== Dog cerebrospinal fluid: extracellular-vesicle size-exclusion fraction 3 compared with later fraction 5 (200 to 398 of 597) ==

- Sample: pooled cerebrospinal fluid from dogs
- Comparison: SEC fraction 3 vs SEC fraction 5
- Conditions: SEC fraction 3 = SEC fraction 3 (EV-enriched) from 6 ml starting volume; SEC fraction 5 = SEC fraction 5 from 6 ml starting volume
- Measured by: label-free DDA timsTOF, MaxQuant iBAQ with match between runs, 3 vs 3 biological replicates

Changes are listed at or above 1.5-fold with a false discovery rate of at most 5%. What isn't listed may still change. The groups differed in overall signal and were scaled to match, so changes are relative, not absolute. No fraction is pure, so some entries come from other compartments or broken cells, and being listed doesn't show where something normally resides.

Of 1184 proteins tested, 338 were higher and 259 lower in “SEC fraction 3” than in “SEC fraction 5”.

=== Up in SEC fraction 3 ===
gene	accession	protein	factor	same_direction_in
TBX20	J9JHY2	T-box transcription factor 20	59-fold	2/2
IDH1	F1PZA1	Isocitrate dehydrogenase	58-fold	2/2
SLC9A3R1	E2RGF3	Na(+)/H(+) exchange regulatory cofactor NHE-RF	57-fold	3/3
EZR	E2RSI6	Ezrin	56-fold	3/3
GPM6A	F1P897	Glycoprotein M6A	50-fold	3/3
SLC38A3	E2R7Z7	Solute carrier family 38 member 3	48-fold	2/2
GNG12	J9P702	Guanine nucleotide-binding protein subunit gamma	46-fold	3/3
SNTB1	F1PS17	Syntrophin beta 1	44-fold	3/3
CAB39	E2R8W7	Calcium binding protein 39	42-fold	2/2
NWD1	F6XJQ4	NACHT and WD repeat domain containing 1	41-fold	2/2
FERMT3	E2RK64	Fermitin family member 3	41-fold	2/2
MYL6	A0A5F4CXZ9	Uncharacterized protein	41-fold	3/3
LY6H	J9PAL0	Lymphocyte antigen 6 family member H	40-fold	3/3
LOC491817	J9P7Y9	Uncharacterized protein	39-fold	2/2
RAB1A	P62822	Ras-related protein Rab-1A	39-fold	3/3
JUP	Q6VAH9	Junction plakoglobin	39-fold	3/3
ANXA2	Q6TEQ7	Annexin A2	39-fold	3/3
AKR1B1	F1PNB8	Aldo_ket_red domain-containing protein	38-fold	3/3
IFT172	E2RF25	Intraflagellar transport 172	38-fold	3/3
SSPO	A2VEC8	SCO-spondin	38-fold	3/3
GPRC5B	F1PGZ8	G protein-coupled receptor class C group 5 member B	38-fold	2/2
HSP90AB1	E2RLS3	HATPase_c domain-containing protein	38-fold	3/3
DDAH2	F1PBI2	Dimethylargininase	37-fold	2/2
LCA5	A0A5F4CAX5	Lebercilin LCA5	37-fold	2/2
PNP	F1PQM1	Purine nucleoside phosphorylase	36-fold	2/2
PFKM	P52784	ATP-dependent 6-phosphofructokinase, muscle type	35-fold	2/2
SRI	E2RI17	Sorcin	35-fold	2/2
ASXL1	A0A5F4CFY0	ASXL transcriptional regulator 1	34-fold	3/3
SLC2A3	P47842	Solute carrier family 2, facilitated glucose transporter member 3	33-fold	2/2
TTC26	E2QTM7	Intraflagellar transport protein 56	33-fold	3/3
TWF1	F1PFK0	Twinfilin actin binding protein 1	33-fold	2/2
RAN	P62825	GTP-binding nuclear protein Ran	32-fold	2/2
NUDC	F6V5M4	Nuclear distribution protein C homolog	32-fold	2/2
AHSA1	E2RSU7	Activator of HSP90 ATPase activity 1	31-fold	2/2
CKB	P05124	Creatine kinase B-type	31-fold	3/3
CD55	F1PCI2	CD55 molecule	31-fold	3/3
CAPZB	A0A5F4DAI4	F-actin-capping protein subunit beta	30-fold	3/3
THY1	J9P7X2	Thy-1 antigen	29-fold	3/3
IQGAP1	F1PJ65	IQ motif containing GTPase activating protein 1	28-fold	3/3
ALAD	F1PZA0	Delta-aminolevulinic acid dehydratase	28-fold	2/2
PCSK1N	E2RIQ3	Proprotein convertase subtilisin/kexin type 1 inhibitor	28-fold	3/3
HAPLN1	J9PAT9	Hyaluronan and proteoglycan link protein 1	27-fold	3/3
APC	A0A5F4DFD8	APC regulator of WNT signaling pathway	27-fold	3/3
CCT2	A0A5F4CD90	CCT-beta	27-fold	2/2
RAB2A	P61105	Ras-related protein Rab-2A	25-fold	2/2
A0A5F4BSL9	A0A5F4BSL9	Uncharacterized protein	25-fold	2/2
ADH5	F1PLM5	S-(hydroxymethyl)glutathione dehydrogenase	25-fold	2/2
IFT80	F1PNI0	WD_REPEATS_REGION domain-containing protein	25-fold	3/3
ICAM1	P33729	Intercellular adhesion molecule 1	24-fold	3/3
GSTM3	E2R5B9	Glutathione S-transferase	24-fold	3/3
TKFC	F1Q0K5	ATP-dependent dihydroxyacetone kinase	23-fold	3/3
MARCKS	A0A5F4DDG2	Uncharacterized protein	23-fold	2/2
PDCD6IP	A0A5F4C9L8	Programmed cell death 6 interacting protein	23-fold	3/3
DPP4	F1PP08	Dipeptidyl peptidase 4	22-fold	3/3
CALM1	E2REK6	Calmodulin 1	22-fold	2/2
ATP1A4	A0A5F4CY37	Sodium/potassium-transporting ATPase subunit alpha	22-fold	3/3
GDI1	O97555	Rab GDP dissociation inhibitor alpha	22-fold	3/3
LOC102155289	F2Z4P4	Elongation factor 1-alpha	22-fold	3/3
FHL1	A0A5F4CQ92	Four and a half LIM domains 1	22-fold	2/2
GLUL	Q8HZM5	Glutamine synthetase	21-fold	3/3
ARG1	F1P658	Arginase	21-fold	3/3
UBA1	E2RGH5	Ubiquitin-activating enzyme E1	20-fold	3/3
PGD	F1PE09	6-phosphogluconate dehydrogenase, decarboxylating	20-fold	3/3
LYZF1	P81709	Lysozyme C, spleen isozyme	20-fold	2/2
FLOT1	E2QSE3	Flotillin	20-fold	3/3
FKBP1A	F1PWN3	Peptidylprolyl isomerase	20-fold	2/2
SLC2A1	F6X8D7	Glucose transporter type 1, erythrocyte/brain	19-fold	2/2
TLN1	F1PSC2	Talin 1	19-fold	3/3
YWHAQ	A0A5F4CT62	14-3-3 protein theta	18-fold	3/3
LDHB	E2R761	L-lactate dehydrogenase	18-fold	3/3
CCT3	A0A5F4BR02	T-complex protein 1 subunit gamma	18-fold	3/3
DYSF	J9NV58	Dysferlin	17-fold	3/3
SLC5A5	E2RMU7	Solute carrier family 5 member 5	17-fold	3/3
DLA-DRA	Q5W425	Ig-like domain-containing protein	17-fold	2/2
CLTA	J9NX46	Clathrin light chain A	17-fold	2/2
TUBB4B	L7N0I7	Tubulin beta chain	17-fold	3/3
BPNT1	A0A5F4BS42	3(2), 5-bisphosphate nucleotidase 1	17-fold	3/3
CFL1	F1PQN5	Cofilin, non-muscle isoform	17-fold	3/3
YWHAB	F1PKW7	Tyrosine 3-monooxygenase/tryptophan 5-monooxygenase activation protein beta	17-fold	3/3
RLBP1	A0A5F4BRQ7	Retinaldehyde binding protein 1	16-fold	3/3
NASP	F1PK43	Alcohol dehydrogenase	16-fold	3/3

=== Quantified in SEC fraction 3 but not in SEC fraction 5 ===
gene_name	accession	description	replicates_detected
RAB22A	P51154	Ras-related protein Rab-22A	3/3
SPR	F1PTP2	Sepiapterin reductase	3/3
WDR54	E2R2J3	WD repeat domain 54	3/3
DDX39B	Q5WR10	Spliceosome RNA helicase DDX39B	3/3
HARS1	A0A5F4CD28	Histidine--tRNA ligase, cytoplasmic	3/3
PRMT5	A0A5F4C6P0	Protein arginine N-methyltransferase 5	3/3
CPED1	F1PGP9	Cadherin like and PC-esterase domain containing 1	3/3
KIF19	J9NX08	Kinesin-like protein	3/3
ADH4	J9P795	PKS_ER domain-containing protein	3/3
PPP2CB	Q8WN16	Serine/threonine-protein phosphatase	3/3
PAICS	A0A5F4D8T6	AIR carboxylase	3/3
MTHFD1	A0A5F4C8Y8	C-1-tetrahydrofolate synthase, cytoplasmic	3/3
SNX2	F1PMB5	Sorting nexin-2	3/3
CYFIP1	F1PDQ4	Cytoplasmic FMR1-interacting protein	3/3
STXBP1	J9NTI1	Syntaxin binding protein 1	3/3
EPRS1	A0A5F4C0H8	Glutamyl-tRNA synthetase	3/3
DBNL	H9GW54	Drebrin like	3/3
ARPC1A	F1PT97	Actin-related protein 2/3 complex subunit	3/3
RPS3	E2RH47	Small ribosomal subunit protein uS3	3/3
EPB41L3	E2RHR2	Erythrocyte membrane protein band 4.1 like 3	3/3
SLC4A5	A0A5F4CL29	Anion exchange protein	3/3
ITGAV	A0A5F4BQT8	Integrin subunit alpha V	3/3
HSPH1	F1PSZ2	Heat shock protein family H (Hsp110) member 1	3/3
MYOF	F1PZD5	Myoferlin	3/3
COPB2	E2R667	Coatomer subunit beta	3/3
MYO6	A0A5F4CB64	Unconventional myosin-6	3/3
EPB41L2	F1PTI7	Erythrocyte membrane protein band 4.1 like 2	3/3
GARS1	F1Q332	Diadenosine tetraphosphate synthetase	3/3
DMD	O97592	Dystrophin	3/3
CDH1	F1PAA9	Cadherin-1	3/3
FKBP4	E2QWF5	Peptidylprolyl isomerase	3/3
PATJ	E2QYC9	InaD-like protein	3/3

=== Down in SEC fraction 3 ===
symbol	accession	name	factor	same_direction_in
MASP1	A0A5F4CXN0	Mannan binding lectin serine peptidase 1	14-fold	3/3
MGAM	F1PAQ3	Maltase-glucoamylase	14-fold	3/3
IGKC	F1PNY2	Immunoglobulin kappa constant	14-fold	3/3
CD163	Q2VLG6	Scavenger receptor cysteine-rich type 1 protein M130	14-fold	3/3
ESM1	A0A5F4CAI0	Endothelial cell specific molecule 1	13-fold	2/2
J9P9F2	J9P9F2	CaMKII_AD domain-containing protein	13-fold	3/3
APP	Q56JK5	Amyloid-beta A4 protein	13-fold	3/3
CSF1	F1PYK5	Colony stimulating factor 1	13-fold	3/3
P01785	P01785	Ig heavy chain V region MOO	13-fold	3/3
CADM1	A0A5F4DDE4	Cell adhesion molecule 1	13-fold	3/3
CDH5	J9P669	Cadherin-5	13-fold	3/3
CHST3	E2RLE9	Sulfotransferase	13-fold	3/3
APOM	E2RQ71	Apolipoprotein M	12-fold	3/3
FTH1	Q95MP7	Ferritin heavy chain	12-fold	3/3
TGOLN2	J9NYN4	Uncharacterized protein	12-fold	3/3
CSPG4	J9P6X3	Chondroitin sulfate proteoglycan 4	11-fold	3/3
CHL1	E2R7N6	Cell adhesion molecule L1 like	11-fold	3/3
EXTL2	J9P983	Exostosin like glycosyltransferase 2	11-fold	3/3
IL6ST	F1PTB2	Interleukin 6 signal transducer	11-fold	3/3
PTPRZ1	A0A5F4CYQ1	Protein-tyrosine-phosphatase	11-fold	3/3
FGFR1	A0A5F4CQJ1	Fibroblast growth factor receptor	11-fold	3/3
GLDN	E2REW9	Gliomedin	11-fold	2/2
GOLM1	A0A5F4DFI4	Golgi membrane protein 1	11-fold	3/3
IDUA	Q01634	Alpha-L-iduronidase	11-fold	3/3
PCDHGC3	A0A5F4CIW9	Uncharacterized protein	10-fold	2/2
SORT1	F1P6N4	Sortilin 1	10-fold	2/2
PRRT3	E2RMN9	Proline rich transmembrane protein 3	10-fold	3/3
HYOU1	E2RB31	Hypoxia up-regulated 1	10-fold	3/3
A0A5F4DJC7	A0A5F4DJC7	Ig-like domain-containing protein	9.8-fold	3/3
STC2	J9P095	Stanniocalcin 2	9.7-fold	2/2
APLP2	E2RPM5	Amyloid beta precursor like protein 2	9.6-fold	3/3
FMOD	F1PLN5	Fibromodulin	9.6-fold	3/3
SORL1	A0A5F4CQI3	Low-density lipoprotein receptor relative with 11 ligand-binding repeats	9.6-fold	3/3
ADIM	A0A3B0ITJ5	Adiponectin M	9.5-fold	3/3
MRC1	F1PMH6	Mannose receptor C-type 1	9.4-fold	3/3
C1QL1	E2RSC9	Complement C1q like 1	9.4-fold	2/2
ROBO1	F1Q2N4	Roundabout guidance receptor 1	9.3-fold	3/3
IGFALS	A0A5F4D9Y6	Insulin like growth factor binding protein acid labile subunit	9-fold	3/3
CPAMD8	A0A5F4CGE7	C3 and PZP like alpha-2-macroglobulin domain containing 8	9-fold	3/3
LOC489647	F1PAB0	Uncharacterized protein	8.8-fold	3/3
J9P9J6	J9P9J6	Uncharacterized protein	8.8-fold	3/3
LOC611458	F6UME0	Uncharacterized protein	8.8-fold	3/3
PIGR	Q8MJZ1	Polymeric immunoglobulin receptor	8.7-fold	3/3
COMP	E2RJE0	Cartilage oligomeric matrix protein	8.6-fold	3/3
L7N0F2	L7N0F2	Ig-like domain-containing protein	8.5-fold	3/3
CTSA	A0A5F4CXX5	Carboxypeptidase	8.4-fold	3/3
RFNG	E2QY44	RFNG O-fucosylpeptide 3-beta-N-acetylglucosaminyltransferase	8.4-fold	3/3
NFASC	A0A5F4C3I1	Neurofascin	8.3-fold	3/3
OTOR	A0A5F4DBV2	Otoraplin	8.3-fold	2/2
LGMN	A0A5F4DJ13	Asparaginyl endopeptidase	8.1-fold	3/3
GALNT15	E2R019	Polypeptide N-acetylgalactosaminyltransferase	8-fold	2/2
NPTX1	E2R478	Neuronal pentraxin 1	7.8-fold	3/3
CALR	F6UYJ9	Calreticulin	7.8-fold	3/3
A0A5F4CBH6	A0A5F4CBH6	Ig-like domain-containing protein	7.7-fold	3/3
THBS2	D5IGD0	Thrombospondin 2	7.7-fold	3/3
NRCAM	J9NVV7	Neuronal cell adhesion molecule	7.6-fold	3/3
PLXDC1	A0A5F4DBE8	Plexin domain containing 1	7.5-fold	3/3
F1PUV8	F1PUV8	Uncharacterized protein	7.3-fold	3/3
MGAT5	E2RPV6	Alpha-1,6-mannosyl-glycoprotein 6-beta-N-acetylglucosaminyltransferase	7.3-fold	3/3
GPLD1	A0A5F4BY85	Glycosyl-phosphatidylinositol-specific phospholipase D	7.2-fold	3/3
HEG1	F1PUB3	Heart development protein with EGF like domains 1	7.2-fold	3/3
NEO1	A0A5F4CKC0	Neogenin 1	7-fold	3/3
CPB2	E2RN74	Carboxypeptidase B2	6.9-fold	3/3
FAT2	J9P405	FAT atypical cadherin 2	6.9-fold	3/3
JCHAIN	A0A5F4D9G5	Joining chain of multimeric IgA and IgM	6.8-fold	3/3
LTBP4	A0A5F4BRD5	Latent transforming growth factor beta binding protein 4	6.7-fold	3/3
VCAM1	Q28260	Vascular cell adhesion protein 1	6.6-fold	3/3
C1R	F1PNG7	Complement subcomponent C1r	6.5-fold	3/3
APOC2	P12278	Apolipoprotein C-II	6.5-fold	3/3
SEZ6L2	J9NZW8	Seizure related 6 homolog like 2	6.5-fold	3/3
FUCA1	P48300	Tissue alpha-L-fucosidase	6.4-fold	3/3
NPTX2	F1PJV6	Neuronal pentraxin 2	6.3-fold	3/3
CPXM2	A0A5F4BSI2	Carboxypeptidase X, M14 family member 2	6.3-fold	3/3
BTD	J9PB14	Biotinidase	6.1-fold	3/3
PI16	F1PHS6	Peptidase inhibitor 16	6.1-fold	3/3
NOTCH3	F1Q2J4	Notch receptor 3	6-fold	3/3
A0A5F4CHU8	A0A5F4CHU8	Ig-like domain-containing protein	6-fold	3/3
CNDP1	A0A5F4D5F6	Carnosine dipeptidase 1	5.8-fold	3/3
CNTN1	A0A5F4BV75	Contactin 1	5.8-fold	3/3
APOC3	P12279	Apolipoprotein C-III	5.8-fold	3/3
CHRDL1	A0A5F4CZ06	Chordin like 1	5.7-fold	3/3

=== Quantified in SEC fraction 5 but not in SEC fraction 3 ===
gene	accession	description	replicates_detected
NTRK3	F1PYP5	Tyrosine-protein kinase receptor	3/3
NDST2	A0A5F4CPQ8	[Heparan sulfate]-glucosamine N-sulfotransferase	3/3
IGSF10	E2R3I3	Immunoglobulin superfamily member 10	3/3
CDH23	F1P8X5	Cadherin related 23	3/3
SLIT1	F1PSS7	Slit guidance ligand 1	3/3